pithd1 (PITH domain-containing protein 1), Danio rerio

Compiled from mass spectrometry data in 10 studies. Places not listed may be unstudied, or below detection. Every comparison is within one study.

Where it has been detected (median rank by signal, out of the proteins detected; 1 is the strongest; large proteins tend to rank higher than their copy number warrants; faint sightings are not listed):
- gastrointestinal tract [rank 540 of 1700 (1 study)]
- embryo [rank 1400 of 5700 (2 studies, 430 to 2400)]
- PAC2 cells [rank 1600 of 6400 (1 study)]
- retina [rank 890 of 1300 (1 study)]
- liver [rank 2200 of 5200 (1 study)]
- larval trunk [rank 2500 of 5700 (1 study)]
- sperm [rank 2900 of 4700 (1 study)]
- larva [rank 3300 of 6000 (1 study)]

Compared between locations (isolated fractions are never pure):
- lens of adult wild-type AB zebrafish | lens nucleus vs lens cortex | 2-fold higher (n=3)